== Pdcd4, Programmed cell death protein 4 in Mus musculus [Q61823] (entries 1 to 222 of 444) ==

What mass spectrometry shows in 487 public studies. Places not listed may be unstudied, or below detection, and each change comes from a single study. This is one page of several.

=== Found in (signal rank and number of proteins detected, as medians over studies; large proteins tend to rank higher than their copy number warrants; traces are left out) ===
  AML cells | rank 230 of 5600 (1 study)
  spleen T cells | rank 190 of 3300 (1 study)
  naive CD8+ T cells | rank 250 of 4700 (2 studies, 200 to 300)
  skin fibroblasts | rank 310 of 5400 (1 study)
  preMegE bone marrow progenitors | rank 280 of 4200 (1 study)
  LSK hematopoietic stem and progenitor cells | rank 210 of 1500 (1 study)
  naive CD4+ T cells | rank 330 of 3500 (4 studies, 170 to 490)
  Hoxb8 progenitor cells | rank 410 of 4800 (1 study)
  marginal zone B cells | rank 420 of 4900 (1 study)
  splenic marginal zone B cells | rank 420 of 4900 (1 study)
  induced regulatory T cells | rank 380 of 3800 (1 study)
  thymus | rank 570 of 7800 (3 studies, 470 to 780)
  preCFU-E bone marrow progenitors | rank 450 of 4400 (1 study)
  round spermatids | rank 550 of 6100 (2 studies, 540 to 560)
  spleen B cells | rank 550 of 5900 (2 studies, 550 to 560)
  B cells | rank 570 of 6000 (3 studies, 360 to 830)
  CD4+ T cells | rank 610 of 6100 (9 studies, middle half 400 to 920)
  lineage-negative bone marrow cells | rank 510 of 4000 (1 study)
  splenic CD4+ T cells | rank 340 of 1700 (1 study)
  mast cells | rank 690 of 6600 (1 study)
  peritoneal macrophages | rank 770 of 6800 (1 study)
  mini-oocytes | rank 740 of 6000 (1 study)
  peritoneal exudate cells | rank 660 of 4700 (1 study)
  spermatocytes | rank 830 of 7000 (1 study)
  T cells | rank 720 of 5100 (4 studies, 250 to 1400)
  lacrimal gland | rank 400 of 1500 (1 study)
  sublingual gland | rank 670 of 3900 (1 study)
  neocortex | rank 770 of 5100 (1 study)
  spermatogonia | rank 840 of 5900 (2 studies, 430 to 1200)
  blood progenitor cells | rank 1000 of 8300 (1 study)
  spleen | rank 870 of 6100 (13 studies, middle half 700 to 1300)
  pancreas | rank 980 of 7400 (2 studies, 870 to 1100)
  submandibular gland | rank 720 of 3900 (1 study)
  blood plasma | rank 470 of 1600 (2 studies, 400 to 540)
  hematopoietic progenitor cells | rank 960 of 6600 (1 study)
  testis | rank 880 of 5500 (8 studies, middle half 830 to 1000)
  CD8+ T cells | rank 990 of 6500 (14 studies, middle half 660 to 2200)
  embryo head | rank 1100 of 7400 (1 study)
  cancer-associated fibroblasts | rank 960 of 5500 (1 study)
  bone marrow pro/pre-B cells | rank 860 of 4200 (1 study)
  hepatoma cells | rank 1200 of 8600 (1 study)
  peritoneal mast cells | rank 950 of 4700 (1 study)
  lymph node T cells | rank 1200 of 7000 (1 study)
  Pfa1 embryonic fibroblasts | rank 740 of 2800 (1 study)
  embryonic cerebral cortex | rank 1100 of 6200 (2 studies)
  prostate | rank 800 of 3100 (2 studies, 740 to 860)
  cortical thymic epithelial cells | rank 780 of 2900 (1 study)
  jejunum | rank 1200 of 6700 (2 studies, 1100 to 1200)
  retinal progenitor cells | rank 1000 of 4700 (1 study)
  hematopoietic stem cells | rank 580 of 1500 (3 studies, 360 to 590)
  cornea | rank 500 of 1100 (1 study)
  bone marrow monocytes | rank 960 of 4100 (1 study)
  gastric epithelial cells | rank 1000 of 4400 (1 study)
  intestinal organoids | rank 1000 of 4600 (3 studies, 380 to 1400)
  paw skin | rank 1300 of 6900 (2 studies, 1200 to 1400)
  intestine | rank 1400 of 7600 (3 studies, 760 to 1800)
  colon epithelium (Mus musculus with Citrobacter rodentium) | rank 1300 of 6300 (1 study)
  γδT17 cells | rank 1300 of 6100 (1 study)
  natural killer cells | rank 1100 of 4600 (2 studies, 690 to 1500)
  distal colon | rank 1300 of 6000 (1 study)
  intestinal epithelial cells | rank 1400 of 7300 (1 study)
  LLC cells | rank 1300 of 5500 (1 study)
  blastocyst | rank 1100 of 4400 (3 studies, 690 to 3800)
  NCU10K cells | rank 1000 of 3600 (1 study)
  EpH4 cells | rank 740 of 1800 (1 study)
  pancreatic islets | rank 1400 of 5900 (5 studies, 560 to 1900)
  lens fiber cells | rank 860 of 2300 (1 study)
  stomach | rank 1600 of 7700 (3 studies, 1400 to 1700)
  activated splenocytes | rank 1300 of 5000 (1 study)
  LM3 cells | rank 1400 of 5800 (1 study)
  activated CD4+ T cells | rank 1300 of 4600 (2 studies, 1200 to 1400)
  large intestine | rank 1600 of 7300 (1 study)
  colon | rank 1200 of 3700 (10 studies, middle half 920 to 1500)
  ovary | rank 1600 of 6900 (2 studies, 1400 to 1900)
  bEnd.3 cells | rank 1400 of 5300 (2 studies, 1100 to 1800)
  activated T cells | rank 940 of 2300 (1 study)
  activated B cells | rank 1700 of 7800 (2 studies, 1100 to 2400)
  proximal colon | rank 1600 of 5900 (1 study)
  primary myoblasts | rank 1600 of 6000 (1 study)
  anterior presomitic mesoderm | rank 1800 of 7500 (1 study)
  leukemia stem cells | rank 1600 of 6100 (2 studies, 1000 to 2200)
  spinal cord stem cell cultures | rank 1500 of 4900 (1 study)
  blood basophils | rank 1300 of 3700 (1 study)
  somites | rank 1800 of 7500 (1 study)
  bone marrow inflammatory monocytes | rank 1700 of 6700 (1 study)
  3T3-L1 adipocytes | rank 1200 of 3000 (1 study)
  colon enterocytes | rank 840 of 1500 (1 study)
  cytotoxic T cells | rank 1800 of 6600 (5 studies, 1500 to 2400)
  skin | rank 1100 of 2600 (3 studies, 960 to 1600)
  forearm bone | rank 1800 of 6400 (1 study)
  colon epithelial cells | rank 1700 of 5800 (4 studies, 1300 to 2000)
  calvaria | rank 1500 of 4600 (1 study)
  iKras PDAC cells | rank 1600 of 5100 (1 study)
  lens | rank 1200 of 3100 (2 studies, 1200 to 1300)
  splenic red pulp macrophages | rank 1800 of 6400 (1 study)
  head | rank 1700 of 5800 (1 study)
  ileum | rank 1800 of 6100 (1 study)
  lung fibroblasts | rank 1900 of 7100 (1 study)
  gastruloids | rank 1600 of 5000 (1 study)
  femur | rank 1900 of 6200 (1 study)
  Paneth cells | rank 1700 of 4600 (1 study)
  CGR8 cells | rank 1900 of 6000 (1 study)
  pelvis | rank 1900 of 6100 (1 study)
  IMG microglial cells | rank 2200 of 7700 (2 studies, 2000 to 2400)
  Th17 cells | rank 1700 of 4600 (2 studies, 1300 to 2100)
  small intestine epithelium | rank 1600 of 4200 (2 studies, 1200 to 2000)
  liver | rank 1800 of 5100 (72 studies, middle half 1400 to 2100)
  posterior presomitic mesoderm | rank 2200 of 7400 (1 study)
  bone marrow | rank 1700 of 4400 (4 studies, 1200 to 2300)
  glomeruli | rank 2500 of 9700 (1 study)
  colon absorptive progenitor cells | rank 1000 of 1600 (1 study)
  AML12 cells | rank 1700 of 4100 (3 studies, 580 to 2900)
  muscle stem cells | rank 2000 of 5900 (2 studies, 1400 to 2600)
  blood myeloid cells | rank 2000 of 6000 (1 study)
  pancreatic epithelial cells | rank 1900 of 5400 (1 study)
  Hoxb8-FL cells | rank 1400 of 2600 (1 study)
  forepaw | rank 1600 of 3500 (1 study)
  pancreatic cancer cells | rank 2300 of 7100 (1 study)
  NIH-3T3 cells | rank 1700 of 4100 (4 studies, 1200 to 1900)
  Hepa 1-6 cells | rank 2200 of 6100 (2 studies, 1600 to 2700)
  podocytes | rank 2100 of 5500 (2 studies, 2000 to 2100)
  colon (Mus musculus with Citrobacter rodentium) | rank 1900 of 4700 (1 study)
  spinal cord macrophages | rank 2600 of 8400 (1 study)
  back skin | rank 1700 of 3600 (1 study)
  dentate gyrus | rank 2000 of 4700 (1 study)
  brain endothelial cells | rank 2100 of 5500 (3 studies, 1900 to 2600)
  embryo | rank 2200 of 5700 (1 study)
  inhibitory forebrain neurons | rank 1800 of 3800 (1 study)
  fibroblasts | rank 2300 of 6400 (2 studies, 2300 to 2400)
  embryonic fibroblasts | rank 2300 of 6500 (9 studies, middle half 2200 to 3300)
  neural stem cells | rank 1900 of 4000 (3 studies, 540 to 1900)
  lung adenocarcinoma cells | rank 2200 of 5500 (1 study)
  small intestine | rank 2300 of 6000 (2 studies)
  cecum | rank 2000 of 4200 (1 study)
  preosteoclasts | rank 2300 of 5600 (1 study)
  Paneth cells (Mus musculus with Salmonella enterica) | rank 2100 of 4600 (1 study)
  full-grown oocytes | rank 1900 of 3800 (2 studies, 1700 to 2100)
  glomerulus | rank 2500 of 6100 (3 studies, 2200 to 3200)
  bone marrow neutrophils | rank 2000 of 4000 (3 studies, 380 to 2100)
  Y1 cells | rank 1800 of 3400 (1 study)
  alveolar type 2 cells | rank 1900 of 3700 (1 study)
  hepatocytes | rank 2400 of 5800 (4 studies, 680 to 4700)
  peripheral nerve | rank 1700 of 2900 (1 study)
  C2C12 cells | rank 2500 of 6100 (2 studies)
  diaphragm | rank 2500 of 6100 (1 study)
  immortalized bone marrow-derived macrophages | rank 2400 of 5400 (2 studies, 2100 to 2800)
  subcutaneous white adipose tissue | rank 2600 of 6100 (3 studies, 2500 to 4100)
  fetal liver HSPCs | rank 2100 of 3800 (1 study)
  osteoclasts | rank 2000 of 3400 (1 study)
  lung | rank 2700 of 6300 (14 studies, middle half 2400 to 3600)
  retina | rank 2500 of 5400 (6 studies, 2100 to 3300)
  embryonic stem cells | rank 2400 of 5000 (22 studies, middle half 2000 to 2800)
  cortical neurons | rank 2700 of 6000 (5 studies, 2300 to 5400)
  skeletal muscle | rank 3000 of 7500 (2 studies, 2600 to 3400)
  reprogrammed hepatocytes | rank 2100 of 3800 (1 study)
  cortical cultures | rank 2300 of 4200 (1 study)
  intestinal crypts | rank 2200 of 3800 (2 studies, 2100 to 2200)
  aorta | rank 2400 of 4400 (3 studies, 2300 to 2800)
  liver endothelial cells | rank 2300 of 4100 (1 study)
  kidney | rank 2800 of 5800 (18 studies, middle half 2500 to 3200)
  cardiac outflow tract | rank 2900 of 6200 (1 study)
  neural retina | rank 2900 of 6200 (2 studies, 2800 to 2900)
  RAW264.7 cells | rank 2700 of 5300 (3 studies, 2700 to 3400)
  cortical neurons (Mus musculus with West Nile virus) | rank 2600 of 4800 (1 study)
  sciatic nerve | rank 3000 of 6400 (5 studies, 1600 to 3400)
  dorsal root ganglion | rank 3500 of 8800 (2 studies, 2900 to 4100)
  dentate gyrus granule cell layer | rank 2300 of 3700 (1 study)
  Ba/F3 cells | rank 2700 of 5300 (2 studies, 2300 to 3200)
  microglia | rank 3000 of 6300 (7 studies, 2200 to 4600)
  Th2 cells | rank 3200 of 7200 (2 studies, 1900 to 4400)
  kidney glomerulus | rank 3600 of 8800 (1 study)
  MIN6 cells | rank 3600 of 8300 (1 study)
  B16 cells | rank 2900 of 5600 (1 study)
  forebrain excitatory neurons | rank 2700 of 4700 (1 study)
  nucleus accumbens | rank 2900 of 5400 (1 study)
  lung tumor | rank 2800 of 5000 (2 studies, 2500 to 3100)
  hippocampus | rank 3200 of 6500 (15 studies, middle half 2800 to 3800)
  calvarial osteoblasts | rank 2800 of 4800 (1 study)
  brown adipose tissue | rank 3100 of 6000 (5 studies, 2000 to 4600)
  nucleus pulposus | rank 2600 of 4300 (1 study)
  muscle | rank 2400 of 3500 (1 study)
  visceral adipose tissue | rank 3300 of 6300 (2 studies, 2100 to 4400)
  mesangial cells | rank 2400 of 3500 (1 study)
  neuroblastoma tumor | rank 3700 of 8200 (2 studies, 3500 to 3900)
  glomerular endothelial cells | rank 2600 of 4000 (1 study)
  pluripotent stem cells | rank 3500 of 7000 (1 study)
  forebrain | rank 3600 of 7600 (1 study)
  T-cell blasts | rank 2700 of 4100 (1 study)
  sperm | rank 2700 of 4200 (1 study)
  primary neurons | rank 4000 of 9200 (1 study)
  hippocampal neurons | rank 3600 of 7300 (2 studies, 3300 to 3900)
  subcutaneous adipose tissue | rank 3300 of 6200 (2 studies, 2200 to 4500)
  mIMCD-3 cells | rank 3000 of 5100 (2 studies, 2800 to 3300)
  heart | rank 3200 of 5500 (5 studies, 1200 to 4100)
  E0771 cells | rank 3400 of 6000 (1 study)
  heart left ventricle | rank 3100 of 5000 (1 study)
  hypothalamus | rank 3500 of 6300 (5 studies, 1700 to 4300)
  gonadal adipose tissue | rank 3500 of 6400 (1 study)
  brain | rank 3700 of 6700 (15 studies, middle half 3400 to 4400)
  midbrain | rank 3200 of 5100 (1 study)
  B16-F10 cells | rank 3900 of 7400 (1 study)
  NSC-34 cells | rank 3600 of 6300 (1 study)
  cerebellum | rank 3700 of 6300 (2 studies, 3000 to 4400)
  kidney tubules | rank 3600 of 6100 (2 studies, 3500 to 3800)
  cerebral cortex | rank 3900 of 7100 (4 studies, 3500 to 4400)
  BV-2 cells | rank 4300 of 8100 (1 study)
  pancreatic cancer organoids | rank 3400 of 5100 (1 study)
  epididymal white adipose tissue | rank 3700 of 6200 (3 studies, 1700 to 3900)
  tenocytes | rank 3800 of 6200 (1 study)
  adipose tissue | rank 3900 of 6500 (1 study)
  thoracic aorta | rank 4300 of 7900 (1 study)
  striatum | rank 4000 of 6500 (5 studies, 1200 to 4900)
  MEF cells | rank 3500 of 5100 (1 study)
  MH22a cells | rank 3900 of 6300 (1 study)
  bone marrow-derived macrophages | rank 4200 of 7100 (4 studies, 2900 to 4900)
  prefrontal cortex | rank 4100 of 6200 (1 study)
  gonadal white adipocytes | rank 4600 of 7600 (1 study)
  thalamus | rank 5000 of 8800 (1 study)
  ML-1 cells | rank 4900 of 7000 (1 study)

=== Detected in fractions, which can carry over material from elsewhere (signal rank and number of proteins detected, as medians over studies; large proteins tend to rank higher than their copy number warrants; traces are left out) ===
  neocortex, 80S ribosomes | rank 200 of 2200 (1 study)
  induced regulatory T cells, cell surface | rank 260 of 2400 (1 study)
  testis, 80S ribosomes | rank 260 of 1400 (1 study)